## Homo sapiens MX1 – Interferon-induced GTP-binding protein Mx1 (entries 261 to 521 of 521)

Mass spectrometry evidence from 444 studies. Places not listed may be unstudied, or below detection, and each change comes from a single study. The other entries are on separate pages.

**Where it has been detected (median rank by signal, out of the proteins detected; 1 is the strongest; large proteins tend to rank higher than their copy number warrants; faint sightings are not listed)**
iPSC-derived astrocytes: no. 4000 of 6900 (3 studies, 580 to 4100)
HPNE cells: no. 3400 of 4900 (1 study)
urothelial cells (Homo sapiens with BK polyomavirus): no. 4200 of 7500 (1 study)
renal proximal tubular epithelial cells (Homo sapiens with BK polyomavirus): no. 4200 of 7500 (1 study)
lymphoma cell lines: no. 4700 of 9100 (1 study)
liver spheroids: no. 3800 of 5900 (1 study)
left atrium: no. 3600 of 5300 (1 study)
medulloblastoma: no. 4300 of 7200 (1 study)
MDA-MB-231 cells: no. 4900 of 9300 (3 studies, 2900 to 5700)
KM12C cells: no. 4200 of 6800 (1 study)
liver sinusoidal endothelial cells: no. 4200 of 6800 (1 study)
blastocyst: no. 3900 of 5800 (1 study)
differentiated neural progenitor cells: no. 4000 of 5900 (1 study)
thoracic aorta: no. 4300 of 6800 (1 study)
myocardium: no. 4100 of 6000 (1 study)
GSC456 glioblastoma stem cells: no. 4400 of 7000 (1 study)
SU.86.86 cells: no. 4800 of 7900 (1 study)
mesangial cells: no. 4500 of 6800 (1 study)
liver endothelial cells: no. 5200 of 8400 (1 study)
SK-MEL-28 cells: no. 6000 of 11000 (1 study)
MCF7 and T47D cells: no. 5100 of 7400 (1 study)
lung endothelial cells: no. 5600 of 8500 (1 study)
leukemic stem/progenitor cells: no. 5400 of 7800 (1 study)
Huh7 cells: no. 6400 of 11000 (1 study)
brain endothelial cells: no. 5900 of 8500 (1 study)
HCT116 cells: no. 6900 of 11000 (1 study)
1321N1 cells: no. 7400 of 11000 (1 study)

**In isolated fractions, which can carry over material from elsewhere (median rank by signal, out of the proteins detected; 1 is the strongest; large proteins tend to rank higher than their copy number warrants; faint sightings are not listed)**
virions (Human betaherpesvirus 5 with Homo sapiens): no. 96 of 2800 (1 study)
dermal fibroblasts, extracellular matrix: no. 95 of 1400 (1 study)
CD4+ T cells, extracellular vesicles: no. 84 of 1000 (1 study)
vascular smooth muscle cells, extracellular vesicles: no. 180 of 3900 (1 study)
lung microvascular endothelial cells, culture medium: no. 52 of 300 (1 study)
pancreatic cancer cell lines, cell surface: no. 190 of 3600 (1 study)
SiHa cells, cytoplasm: no. 170 of 2200 (1 study)
P493-6 cells, membranes: no. 200 of 2700 (1 study)
plasma cells, cell surface: no. 250 of 3500 (1 study)
brain microvessels, microvessels: no. 180 of 1600 (1 study)
frontal cortex, sarkosyl-insoluble fraction: no. 140 of 720 (1 study)
cerebral cortex, microvessels: no. 470 of 6100 (1 study)
L363 cells, cell surface: no. 340 of 3000 (1 study)
primary NK cells, extracellular vesicles: no. 260 of 1700 (1 study)
RPMI 8226 cells, cell surface: no. 330 of 2400 (1 study)
HT-1197 cells, amyloid fraction: no. 270 of 1500 (1 study)
regulatory T cells, extracellular vesicles: no. 250 of 840 (1 study)
pancreatic cancer cell lines, culture medium: no. 380 of 1800 (1 study)
ARH-77 cells, cell surface: no. 510 of 2500 (1 study)
EBV B lymphoblastoid cells, cell surface: no. 570 of 2700 (1 study)
nasal epithelial cells, mucus: no. 700 of 4000 (1 study)
fibroblasts, cytosol (Homo sapiens with Murine respirovirus): no. 880 of 5900 (1 study)
pancreatic cancer cell lines, nucleus: no. 610 of 2800 (1 study)
iPSC-derived astrocytes, culture medium: no. 810 of 3100 (1 study)
bronchial epithelial cells, mucus: no. 930 of 4000 (1 study)
spinal cord, synaptoneurosomes: no. 1300 of 5500 (1 study)
naive pluripotent stem cells, chromatin: no. 1500 of 5600 (1 study)
engineered vascular tissue, ECM-enriched extract (guanidine): no. 2100 of 7800 (1 study)
engineered vascular tissue, soluble extract: no. 2400 of 8100 (1 study)

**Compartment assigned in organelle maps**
cytoplasm: MRC-5 cells, fibroblasts
cytosol: THP-1 cells, CFBE41o- cells
dense cytosol: MRC-5 cells

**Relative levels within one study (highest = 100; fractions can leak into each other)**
upper aerodigestive tract cancer cell lines 100, pleura cancer cell lines 47, breast cancer cell lines 41, thyroid cancer cells 36, down to biliary tract cancer cell lines 16
HBMEC/ciB cells plasma membrane 100, HBMEC/ciB cells crude membranes 82, hCMEC/D3 cells crude membranes 11, hCMEC/D3 cells plasma membrane 10
HCC1187 cells 100, BT-549 cells 58, HCC70 cells 33, HCC1937 cells 28, down to LCC2 cells 10
HCC1937 cells 100, BT-549 cells 33, HCC1599 cells 26, MDA-MB-468 cells 24, down to HCC2157 cells 15
Kupffer cells 100, liver sinusoidal endothelial cells 11
embryoid bodies 100, foreskin fibroblasts 31, embryonic stem cells 30
EBV B lymphoblastoid cells cell surface 100, REH cells cell surface 10, TOM-1 cells cell surface 9, KOPN-8 cells cell surface 7, down to BEL-1 cells cell surface 7
MDA-MB-415 cells 100, HCC1937 cells 27, BT-20 cells 7, T47D cells 4, down to MCF7 cells 3
SD-1 cells 100, KG-1a cells 1, THP-1 cells 1, OCI-AML2 cells 1, down to OCI-AML3 cells 1
RPMI-7951 cells 100, SK-MEL-3 cells 97, G-361 cells 40, A375 cells 30, down to SK-MEL-1 cells 23
CCRF-SB cells 100, COG-LL-356h cells 89, MN-60 cells 27, MOLT-3 cells 17, down to MOLT-13 cells 1
fractions of trophectoderm stem cells: whole 100, nanovesicles 47, extracellular vesicles 33
SW1990 cells 100, Panc 10.05 cells 46, HPAC cells 14, PANC-1 cells 1, down to MIA PaCa-2 cells 1
KURAMOCHI cells 100, OVSAHO cells 7, CaOV3 cells 5
BT-549 cells 100, MCF10A cells 4, MDA-MB-231 cells 3

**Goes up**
human A549 cells | PR8 wild-type influenza A virus infection vs mock | 11-fold (n=6)
human A549 cells | NS1 G184R vs NS1 G184 virus (dsRNA-binding mutant, F103/M106 background) | 7.5-fold (n=6)
human A549 cells expressing doxycycline-induced V5-tagged proteins | IFNα (500 U/ml, 16 h) vs no IFNα, in V5-EGFP expressing cells | quantified only in EGFP IFN (n=3)
human A549 cells with doxycycline-induced expression of a V5-tagged protein | interferon alpha (500 U/mL, 16 h) vs untreated, in eGFP-expressing cells | quantified only in eGFP IFN (n=3)
human A549 cells | influenza A virus infection (18 h) vs mock | 14-fold (n=3)
human A549 lung epithelial cells carrying an ISG15-promoter Renilla reporter (AIR cells) | wild-type IFN-beta 10x vs mock | quantified only in WT IFNb 10x (n=3)
human A549 lung epithelial cells carrying an ISG15-promoter Renilla reporter (AIR cells) | IFN-beta deltaS13 1x vs mock | quantified only in dS13 IFNb 1x (n=3)
human A549 lung epithelial cells carrying an ISG15-promoter Renilla reporter (AIR cells) | IFN-beta deltaS13 10x vs mock | quantified only in dS13 IFNb 10x (n=3)
human A549 lung epithelial cells carrying an ISG15-promoter Renilla reporter (AIR cells) | IFN-beta deltaS13 vs wild-type IFN-beta, both at 1x dose | 3.6-fold (n=3)
human stem cell-derived lung alveolar type II epithelial cells | nsp15 H235A EndoU mutant vs wild-type SARS-CoV-2 (48 h) | 5-fold (n=3)
human stem cell-derived lung alveolar type II epithelial cells | nsp15 H235A EndoU mutant vs wild-type SARS-CoV-2 (72 h) | 6-fold (n=3)
human stem cell-derived lung alveolar type II epithelial cells | nsp15 K290A EndoU mutant vs wild-type SARS-CoV-2 (72 h) | 8-fold (n=3)
primary human brain astrocytes cultured from healthy cortical tissue | SARS-CoV-2 infection vs mock | 2-fold (n=3)
primary B cells isolated from human peripheral blood and cultured | EBV infection (2 days) vs uninfected | 2.9-fold (n=3)
primary B cells isolated from human peripheral blood and cultured | EBV infection (4 days) vs uninfected | 5-fold (n=3)
primary B cells isolated from human peripheral blood and cultured | EBV infection (7 days) vs uninfected | 5.3-fold (n=3)
primary B cells isolated from human peripheral blood and cultured | EBV infection (14 days) vs uninfected | 5.2-fold (n=3)
primary B cells isolated from human peripheral blood and cultured | EBV infection (28 days) vs uninfected | 5.2-fold (n=3)
purified blood neutrophil granulocytes from humans | chronic granulomatous disease vs healthy | 7-fold (n=5)
high-abundance-protein-depleted serum from adult humans | COVID-19 patients vs healthy controls | 2.2-fold (n=7)
cultured human brain endothelial cells | interferon gamma vs untreated | 14-fold (n=3)
surgically resected breast tissue from patients with triple-negative breast cancer | triple-negative breast tumor vs matched adjacent non-tumor tissue | 4.5-fold (n=9)
primary bronchial epithelial cells from patients with asthma, expanded in culture | poly(I:C) vs untreated, after inhaled budesonide treatment | 25-fold (n=10)
human BT-12 atypical teratoid/rhabdoid tumor cells | KIF3A knockdown vs control siRNA | 3.5-fold (n=4)
human BT-549 breast cancer cells vs human MCF-10A breast epithelial cells | BT-549 triple-negative breast cancer cells vs non-tumorigenic MCF-10A cells | 21-fold (n=9)
human BxPC-3 pancreatic ductal adenocarcinoma cells | RS-35d (20 µM, 24 h) vs DMSO vehicle | quantified only in RS-35d (n=3)
human Caco-2 cells | SARS-CoV-2 infection (24 h) vs mock | 1.7-fold (n=3)
human Calu-3 cells | SARS-CoV-2 infection (24 h) vs mock | 1.4-fold (n=3)
human Calu-3 lung adenocarcinoma cells | ancestral SARS-CoV-2 (3 days) vs UV-inactivated ancestral virus | 4.4-fold (n=3)
human Calu-3 lung adenocarcinoma cells | ancestral SARS-CoV-2 (3 days) vs not infected | 4.6-fold (n=3)
human Calu-3 lung adenocarcinoma cells | alpha variant SARS-CoV-2 (3 days) vs not infected | 4.1-fold (n=3)
human Calu-3 lung adenocarcinoma cells | ancestral SARS-CoV-2 (7 days) vs UV-inactivated ancestral virus | 4.5-fold (n=3); this study has 2 more such comparisons
cultured human cardiac endothelial cells | interferon gamma vs untreated | 6.2-fold (n=3)
primary human CD4 T cells | 100 U interferon-beta vs vehicle at time point 6 | 4.7-fold (n=4)
primary human CD4 T cells | 1000 U interferon-beta vs vehicle at time point 6 | 4.9-fold (n=4)
primary human CD4 T cells | 100 U interferon-beta vs vehicle at time point 7 | 21-fold (n=4)
primary human CD4 T cells | 1000 U interferon-beta vs vehicle at time point 7 | 22-fold (n=4)
human CD4+ T cells isolated from blood and cultured in vitro | iTreg vs Th0 polarization, both at 5 days | 1.6-fold (n=3)
formalin-fixed paraffin-embedded tissue from colorectal cancer patients | primary colorectal cancer tumour vs normal colon tissue | 2.7-fold (n=16)
colorectal cancer patient-derived organoid cells expanded in culture | interferon gamma (600 ng/ml, 48 h) vs DMSO vehicle control | 2.7-fold (n=3)
colorectal carcinoma tissue vs colorectal adenoma tissue | colorectal cancer vs adenoma | 2.3-fold (n=30)
embryoid bodies differentiated from human HS980 embryonic stem cells vs human HS980 embryonic stem cells | embryoid body differentiation vs undifferentiated stem cells | 3.4-fold (n=3)
pan-cytokeratin-positive keratinocytes laser-microdissected from FFPE skin biopsies of people | DRESS vs healthy skin | quantified only in DRESS (n=5)
pan-cytokeratin-positive keratinocytes laser-microdissected from FFPE skin biopsies of people | toxic epidermal necrolysis vs healthy skin | quantified only in TEN (n=5)
esophageal biopsies from people | active eosinophilic esophagitis vs controls without active disease | 3-fold (n=15)
esophageal epithelial biopsies from adults | eosinophilic esophagitis vs healthy control | 2.5-fold (n=10)
microdissected parenchymal regions of pancreas from pancreatic ductal adenocarcinoma patients | neoplastic parenchyma vs histologically healthy acinar parenchyma | 3.2-fold (n=9)
subcellular fractions of human fibroblast cells | Sendai virus infection vs uninfected | 1.6-fold (n=3)
human fibroblast cells | Sendai virus (6 h) vs uninfected | 3.3-fold (n=2)
human fibroblast cells | Sendai virus (8 h) vs uninfected | 7.4-fold (n=2)
human gingival fibroblasts cultured in vitro | HSV-1 infection 36 h vs 0 h | 44-fold (n=3)
human gingival fibroblasts cultured in vitro | HSV-1 infection 48 h vs 0 h | 48-fold (n=3)
human gingival fibroblasts cultured in vitro | HSV-1 infection 72 h vs 0 h | 53-fold (n=3)
patient-derived human glioblastoma stem cells | LAMP2A knockdown vs control | 3-fold (n=4)
human GSC456 glioblastoma stem cells | YRDC knockdown vs control knockdown, both in high threonine medium | 2.3-fold (n=4)
human HaCaT keratinocyte cell pellets | IL-1β vs vehicle control | 1000-fold (n=5)
human HaCaT keratinocyte cell pellets | TNF-α vs vehicle control | 2100-fold (n=5)
human HFF-1 foreskin fibroblasts | HCMV infection (48 h) vs mock, in wild-type cells | 1900-fold (n=4)
human HFF-1 foreskin fibroblasts | HCMV infection (72 h) vs mock, in wild-type cells | 1700-fold (n=4)
human HFF-1 foreskin fibroblasts | HCMV infection (48 h) vs mock, in ZAP knockout cells | 1800-fold (n=4)
human HFF-1 foreskin fibroblasts | HCMV infection (72 h) vs mock, in ZAP knockout cells | 2700-fold (n=4)
human HFFF-TERT telomerase-immortalised foreskin fibroblasts | MVA infection (18 h) vs mock-infected | 3.4-fold (n=2)
human HFFF-TERT telomerase-immortalised foreskin fibroblasts | MVA infection with cytosine arabinoside (18 h) vs mock-infected | 3.8-fold (n=2)
human HFFF-TERT telomerase-immortalised foreskin fibroblasts | heat-inactivated MVA (18 h) vs mock-infected | 50-fold (n=2)
human HT-29 colorectal adenocarcinoma cells | 50 µM mitragynine (24 h) vs DMSO vehicle | 1.5-fold (n=5)
laser-microdissected inner epidermis (excluding stratum corneum) of human skin biopsies | lesional vs non-lesional skin of psoriasis patients | 9.6-fold (n=8)
small extracellular vesicles from the supernatant of human iPSC-derived astrocytes | TNFα and IL-1β stimulation (14 days) vs unstimulated | quantified only in TNFα+IL-1β D14 (n=5)
human induced pluripotent stem cells differentiated into keratinocytes in culture | day 17 of differentiation vs day 0 | 14-fold (n=5)
human induced pluripotent stem cells differentiated into keratinocytes in culture | passage 0 vs day 17 of differentiation | 6.8-fold (n=5)
macrophages differentiated from human induced pluripotent stem cells | IFNγ plus LPS (48 h) vs untreated | 16-fold (n=3)
macrophages differentiated from human induced pluripotent stem cells | IFNγ plus LPS vs IL-4 (48 h) | 15-fold (n=3)
human iPSC-derived macrophages (KOLF2 line) differentiated in culture | LPS (6 h) vs unstimulated | 1.7-fold (n=3)
human iPSC-derived macrophages (KOLF2 line) differentiated in culture | LPS (24 h) vs unstimulated | 2.7-fold (n=3)
human iPSC-derived microglia from healthy control lines | LPS (100 ng/ml, 24 h) vs untreated | 23-fold (n=2, technical repeats)
human Ff-I01 iPSCs differentiated into hepatocyte-like cells in 2D culture | day 17 of differentiation vs day 0 iPSCs | 2.2-fold (n=2)
human Ff-I01 iPSCs differentiated into hepatocyte-like cells in 2D culture | day 21 of differentiation vs day 0 iPSCs | 29-fold (n=3)
human JeKo-1 mantle cell lymphoma cells with CRISPR activation | RNF19B activation vs non-targeting control, both after CTL019 CAR-T cells | 1.7-fold (n=3)
human JMSU1 bladder cancer cells | erdafitinib-resistant vs parental | 7.7-fold (n=3)
immortalized human KM155C25 skeletal muscle satellite cells | differentiation day 2 (48 h) vs proliferating myoblasts (day -1) | 1.3-fold (n=3)
immortalized human KM155C25 skeletal muscle satellite cells | differentiation day 3 (72 h) vs proliferating myoblasts (day -1) | 2-fold (n=3)
immortalized human KM155C25 skeletal muscle satellite cells | differentiation day 4 (96 h) vs proliferating myoblasts (day -1) | 3.6-fold (n=3)
formalin-fixed paraffin-embedded liver tissue from patients with hepatocellular carcinoma | lymphocyte-rich hepatocellular carcinoma vs adjacent normal tissue | 1.6-fold (n=13)
cultured human liver endothelial cells | interferon gamma vs untreated | 15-fold (n=3)
cultured human lung endothelial cells | interferon gamma vs untreated | 13-fold (n=3)
monocyte-derived myeloid cells from healthy human blood donors vs monocytes from healthy human blood donors | M1 macrophages vs monocytes | 26-fold (n=3)
human MCF-7 breast cancer cells FACS-sorted from 3D spheroids | co-culture with neural progenitor cells vs spheroids alone | 1.8-fold (n=4)
human MDA-MB-231 breast cancer cells | palbociclib (7 days) vs DMSO, in serum-containing medium | 1.5-fold (n=2)
human melanoma cells (total cell lysate) | cytokine treatment vs untreated | 660-fold (n=3)
CD14+ monocytes purified from human peripheral blood and cultured 4 h in RPMI with 5% FCS | LPS (100 ng/ml, 4 h) vs unstimulated | 2.1-fold (n=5)
surface proteins of human monocyte-derived macrophages differentiated in culture from CD14+ blood monocytes | interferon gamma (M1 polarisation) vs M-CSF-only control | 5-fold (n=2)
in vitro polarized macrophages derived from blood monocytes of healthy donors | M1 polarization (LPS + IFN-gamma) vs M2 polarization (IL-4 + IL-13) | 13-fold (n=3)
monocyte-derived myeloid cells from healthy human blood donors | CAF-induced MDSC vs immature dendritic cells | 15-fold (n=3)
human primary myoblasts from quadriceps muscle | Zika virus Pf13 (48 h) vs mock-infected | quantified only in Pf13 48 h (n=3)
primary human nasal epithelial cells differentiated at air-liquid interface | SARS-CoV-2 infection (72 h) vs mock infection | 8.8-fold (n=6)
human NCI-H1944 lung adenocarcinoma cells | IFN-γ (24 h) vs no IFN-γ, both with negative control siRNA | 1.7-fold (n=3)
human NCI-H1944 lung adenocarcinoma cells | IFN-γ (48 h) vs no IFN-γ, both with negative control siRNA | 1.7-fold (n=3)
human NCI-H1944 lung adenocarcinoma cells | IFN-γ (24 h) vs no IFN-γ, both with PTP4A1 siRNA | 2-fold (n=3)
human NCI-H1944 lung adenocarcinoma cells | IFN-γ (48 h) vs no IFN-γ, both with PTP4A1 siRNA | 2.1-fold (n=3)
purified blood neutrophils from humans | sickle cell disease vs healthy | 11-fold (n=4)
cytosol of blood neutrophils from people | severe COVID-19 vs healthy | quantified only in severe COVID-19 (n=4)
human N/TERT keratinocytes grown on fibronectin-coated dishes for 96 h | HPV8 E7 expression vs empty vector | 1.9-fold (n=6)
human OCI-Ly8 diffuse large B cell lymphoma cells | DOT1L inhibitor vs DMSO | 2-fold (n=4)
human OCI-Ly8 diffuse large B cell lymphoma cells | EZH2 inhibitor vs DMSO | 4.2-fold (n=4)
human OCI-Ly8 diffuse large B cell lymphoma cells | DOT1L inhibitor plus EZH2 inhibitor vs DMSO | 12-fold (n=4)
human epithelial ovarian cancer cells | re-adherent cells vs spheroids | 1.4-fold (n=3)
formalin-fixed paraffin-embedded pancreas tissue from people | pancreatic ductal adenocarcinoma vs normal | 19-fold (n=9)
human PaTu-8902 pancreatic cancer cells | 500 nM brequinar (7 days) vs DMSO | 6.2-fold (n=3)
human PaTu-8902 pancreatic cancer cells | 5 uM brequinar (7 days) vs DMSO | 2-fold (n=3)
human PC3 prostate cancer cells vs human RWPE-1 benign prostate epithelial cells | PC3 prostate cancer cells vs benign RWPE-1 cells, both in MEM | 23-fold (n=3)
conditioned medium of placenta-derived mesenchymal stromal cells from human donors | IL-1β priming vs unprimed | 7.5-fold (n=3)
human ReNcell neural stem cells differentiated into neurons | day 3 vs day 0 of neuronal induction, 2D culture | 3.9-fold (n=2)
human ReNcell neural stem cells differentiated into neurons | day 8 vs day 0 of neuronal induction, 2D culture | 5-fold (n=2)
human ReNcell neural stem cells differentiated into neurons | day 18 vs day 0 of neuronal induction, 2D culture | 1.7-fold (n=2)
human ReNcell neural stem cells differentiated into neurons | day 8 vs day 0 of neuronal induction, 3D culture | 2.2-fold (n=2)
full-thickness skin biopsies from leg wounds of healthy older adults | 2 days after wounding vs 1 day after wounding | 2.1-fold (n=14)
full-thickness skin biopsies from leg wounds of healthy older adults | 7 days after wounding vs 1 day after wounding | 2.3-fold (n=14)
human SKOV3-IP1 ovarian cancer cells | 500 nM decitabine vs untreated | 200-fold (n=3)
human SNU-C5 colorectal cancer cells | IFNγ priming vs no priming, both infected with EPEC-0 for 2 h | 8.6-fold (n=2)
human SNU-C5 colorectal cancer cells | IFNγ priming vs no priming, both infected with EPEC-1 for 2 h | 8.5-fold (n=2)
laser-microdissected grey matter of temporal cortex from human post-mortem brain | semantic dementia vs non-demented controls | 2.5-fold (n=22)
post-mortem middle temporal lobe grey matter from human donors | late-onset Alzheimer's disease vs age-matched cognitively unimpaired older controls | 1.9-fold (n=31)
human THP-1 monocytic cells | LPS (100 ng/ml, 24 h) vs untreated | 88-fold (n=3)
human THP-1 cells | Semliki Forest virus infection vs mock | quantified only in SFV infected (n=4)
human THP-1 monocytic cells | interferon alpha (10 ng/mL, 16 h) vs untreated | 5.3-fold (n=3)
PMA-differentiated human THP-1 cells expressing dCas9-KRAB (CRISPRi) | LPS (100 ng/ml, 8 h) vs unstimulated | 9.5-fold (n=6)
human THP-1 monocytic cells | 40 nM bis-HTE-dd-cGAMP for 18 h vs untreated | 18-fold (n=4)
PMA-differentiated human THP-1 macrophages | heat-inactivated MVA (12 h) vs mock-infected (12 h) | 5.9-fold (n=2)
PMA-differentiated human THP-1 macrophages | LPS + IFNγ (48 h) vs PBS control | 14-fold (n=4)
PMA-differentiated human THP-1 macrophages | M1-like polarization (IFN-gamma + LPS) vs M0 macrophages | quantified only in M1 (n=3)

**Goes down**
human A549 cells | NS1 G184R vs NS1 G184 virus (S103/I106 background) | 2-fold (n=6)
human A549 lung adenocarcinoma cells pre-treated with interferon alpha | RTCB knockout vs non-targeting control, both pre-treated with interferon alpha | 2.2-fold (n=4)
human ASC/TERT1 adipose-derived mesenchymal stem cells carrying an empty vector | osteogenic induction for 14 days vs growth medium (day 0), mock control cells | 5.1-fold (n=3)
human ASC/TERT1 adipose-derived mesenchymal stem cells carrying a control shRNA vector | osteogenic induction for 14 days vs growth medium (day 0), control shRNA cells | 4.7-fold (n=3)
human DLD-1 colorectal cancer cells | WEHI-092 (10 µM, 6 h) vs DMSO | 2-fold (n=5)
human DLD-1 colorectal adenocarcinoma cells | WEHI-092 (6 h) vs DMSO | 2-fold (n=5)
primary normal human epidermal keratinocytes (NHEK) expanded in culture | UVA irradiation (7 days) vs unirradiated | 2.6-fold (n=3)
patient-derived GNS166 glioma stem cells | 5 µM DDI199 (48 h) vs untreated | 10-fold (n=3)
patient-derived GNS166 glioma stem cells cultured as adherent neural stem cell cultures | 5 µM FRB56 vs untreated | 2.4-fold (n=4)
human H1944 lung adenocarcinoma cells grown after hormone deprivation | hydrocortisone (2.75 µM, 48 h) vs vehicle | 5.2-fold (n=3)
human HCC827 lung adenocarcinoma cells | gefitinib-resistant HCC827/GR vs parental HCC827 | 1.5-fold (n=3)
human HMC3 microglia cells | PLD3 knockout vs wild type | 2.3-fold (n=3)
human KOLF2.1J iPSCs differentiated into neurons in culture | day 3 of neuronal differentiation vs undifferentiated iPSCs | quantified only in day 0 (n=5)
human Ff-I01 iPSCs differentiated into hepatocyte-like cells in 2D culture | day 9 of differentiation vs day 0 iPSCs | 1.8-fold (n=3)
human JeKo-1 mantle cell lymphoma cells with CRISPR activation | RNF19B activation vs non-targeting control | 2.8-fold (n=3)
human KGN granulosa tumor cells | PUM2 siRNA vs non-targeting siRNA | 2.2-fold (n=3)
culture medium of human kidney PDGFRβ+ mesenchymal cells | TGF-β1 (72 h) vs untreated | 1.5-fold (n=3)
culture medium of human kidney PDGFRβ+ mesenchymal cells | TGF-β1 (96 h) vs untreated | 1.5-fold (n=3)
human LNCaP prostate cancer cells vs human RWPE-1 benign prostate epithelial cells | LNCaP prostate cancer cells vs benign RWPE-1 cells, both in MEM | quantified only in RWPE-1 MEM (n=3)
human macrophages cultured on type I collagen | M2a vs M1 polarization, both in 2D culture | 61-fold (n=2)
human macrophages cultured on type I collagen | M2a vs M1 polarization, both in 3D collagen gel | 360-fold (n=2)
human MCF7 breast cancer cells | co-culture with MDA-MB-231 cells (24 h, Transwell) vs culture alone | 1.5-fold (n=3)
human MDA-MB-231 breast cancer cells | Melbourne Medium vs conventional DMEM, both in 2D culture | 3.6-fold (n=4)
human MDA-MB-231 breast cancer cells | WEHI-092 (10 µM, 24 h) vs DMSO | 4.3-fold (n=5)
human MDA-MB-231 breast cancer cells | WEHI-092 (24 h) vs DMSO | 4.3-fold (n=5)
primary human monocyte-derived macrophages differentiated in vitro from blood CD14+ monocytes | M2a (M-CSF, then IL-4 and IL-13) vs M1 (GM-CSF, then LPS and IFN-γ) | 100-fold (n=4)
primary human monocyte-derived macrophages differentiated in vitro from blood CD14+ monocytes | M2c (M-CSF, then IL-10) vs M1 (GM-CSF, then LPS and IFN-γ) | 43-fold (n=4)
skin tape strips from adults with moderate-to-severe atopic dermatitis, abrocitinib arm | abrocitinib 4 weeks vs before treatment, lesional skin | 2.7-fold (n=11)
human SKOV3 ovarian cancer cells | PIK3R2 siRNA vs nonspecific siRNA | 1.6-fold (n=3)
human naive pluripotent stem cells differentiated in 2D culture toward trophectoderm | 2% DMSO vs N2B27 medium without DMSO | 5.7-fold

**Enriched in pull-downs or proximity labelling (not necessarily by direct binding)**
anti-V5 pull-downs from human A549 cells expressing doxycycline-induced V5-tagged proteins | V5-MX2 pull-down vs V5-EGFP pull-down, both after IFNα | quantified only in MX2 IFN (n=3)
anti-ADAR1 pull-downs from human Flp-In T-REx 293 cells vs anti-IgG pull-downs from human Flp-In T-REx 293 cells | anti-ADAR1 IP vs IgG IP | 3.6-fold (n=6)
human L3.6sl pancreatic cancer cells | 3D spheroids (tumor-initiating cell enriched) vs 2D culture | 2.2-fold (n=2)
streptavidin pull-downs from a human pancreatic cell line (KP4, Suit-2 or h6c7) expressing BirA* constructs | BirA*-KRasG12V pull-down vs BirA* alone, cells on plastic dishes | 8.3-fold (n=3)

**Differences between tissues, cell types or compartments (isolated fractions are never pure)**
archival FFPE triple-negative breast cancer tissue, laser-microdissected cellular neighborhoods | immune-enriched vs tumor-enriched cellular neighborhood | 5.5-fold lower (n=4)
Homo sapiens CD4+ T cells | nucleus vs cytosol, resting cells | 4.1-fold lower (n=3)
Homo sapiens CD4+ T cells | membrane/organelle fraction vs cytosol, resting cells | 3.4-fold lower (n=3)
Homo sapiens | CD8+ T cells vs B cells | 4.3-fold lower (n=4)
cortical brain tissue of healthy adult humans | isolated cerebral vessels vs bulk cortical tissue | 10-fold higher (n=4)
Homo sapiens plasma membrane | HBMEC/ciB vs hCMEC/D3 plasma membrane | 9-fold higher (n=3)
Homo sapiens | immortalized HCMEC/D3 cells vs primary HBMVEC | 6.1-fold higher (n=3)
Homo sapiens | KURAMOCHI vs OVSAHO cells | 14-fold higher (n=6)
Homo sapiens | KURAMOCHI vs NIHOVCAR3 cells | quantified only in KURAMOCHI (n=6)
Homo sapiens | KURAMOCHI vs CAOV3 cells | 19-fold higher (n=6)
Homo sapiens | monocytes vs CD8+ T cells | 4.6-fold higher (n=4)
Homo sapiens | stroma vs tumor epithelium | 5.7-fold lower (n=15)
Homo sapiens trophectoderm stem cells | extruded nanovesicles vs whole cell lysate | 2.6-fold lower (n=5)
Homo sapiens trophectoderm stem cells | extracellular vesicles vs whole cell lysate | 2.9-fold lower (n=6)

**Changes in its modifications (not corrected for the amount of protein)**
K110 GlyGly(K) remnant of ubiquitin and ISG15 conjugation (P20591): lipid droplets isolated from oleic acid-treated, Mycobacterium tuberculosis-infected human THP-1 macrophages | ISG15 knockdown vs control | 2.2-fold lower (n=3)
K199 GlyGly(K) remnant of ubiquitin and ISG15 conjugation (P20591): lipid droplets isolated from oleic acid-treated, Mycobacterium tuberculosis-infected human THP-1 macrophages | ISG15 knockdown vs control | 2.1-fold lower (n=3)
K273 GlyGly(K) remnant of ubiquitin and ISG15 conjugation (P20591): lipid droplets isolated from oleic acid-treated, Mycobacterium tuberculosis-infected human THP-1 macrophages | ISG15 knockdown vs control | 4.2-fold lower (n=3)
K279 GlyGly(K) remnant of ubiquitin and ISG15 conjugation (P20591): lipid droplets isolated from oleic acid-treated, Mycobacterium tuberculosis-infected human THP-1 macrophages | ISG15 knockdown vs control | 2.3-fold lower (n=3)
K435 GlyGly(K) remnant of ubiquitin and ISG15 conjugation (P20591): lipid droplets isolated from oleic acid-treated, Mycobacterium tuberculosis-infected human THP-1 macrophages | ISG15 knockdown vs control | quantified only in Control (n=3)
K459 GlyGly(K) remnant of ubiquitin and ISG15 conjugation (P20591): lipid droplets isolated from oleic acid-treated, Mycobacterium tuberculosis-infected human THP-1 macrophages | ISG15 knockdown vs control | 3.5-fold lower (n=3)
Y129 phosphorylation (P20591): human BL-2 Burkitt lymphoma cells | 30 min anti-IgM stimulation vs unstimulated, both with DMSO solvent | 1.9-fold higher (n=2)
Y129 tyrosine phosphorylation (P20591): human HBL1 B-cell lymphoma cells | CSK inhibitor (15 min) vs DMSO | 2-fold lower (n=3)
Y129 tyrosine phosphorylation (P20591): human HBL1 B-cell lymphoma cells | CSK inhibitor (120 min) vs DMSO | 5.3-fold lower (n=3)
Y129 tyrosine phosphorylation (P20591): human TMD8 B-cell lymphoma cells expressing analog-sensitive CSK-T266G | 3-IB-PP1 (15 min) vs DMSO | 2.1-fold lower (n=2)